Title: 3-oxoacyl-[acyl-carrier-protein] reductase (EC 1.1.1.100) (BT_3771) in Bacteroides thetaiotaomicron

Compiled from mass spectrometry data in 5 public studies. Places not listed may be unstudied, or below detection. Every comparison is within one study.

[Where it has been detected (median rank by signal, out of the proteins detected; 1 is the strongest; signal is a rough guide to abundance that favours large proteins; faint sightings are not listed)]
• cultured cells (Bacteroides thetaiotaomicron with Agathobacter rectalis)  no. 70 of 2000 (1 study)
• cultured cells  no. 120 of 1900 (4 studies, 74 to 200)

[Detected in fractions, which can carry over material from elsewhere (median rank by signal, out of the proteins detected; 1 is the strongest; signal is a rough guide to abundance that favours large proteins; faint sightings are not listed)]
• cultured cells, membranes  no. 570 of 3200 (1 study)

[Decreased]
• rokA (glucokinase) deletion vs wild type — whole cells of Bacteroides thetaiotaomicron VPI-5482 — 1.5-fold (n=5)
• rokA deletion in ppGpp0 background vs ppGpp0 alone — whole cells of Bacteroides thetaiotaomicron VPI-5482 — 1.7-fold (n=6)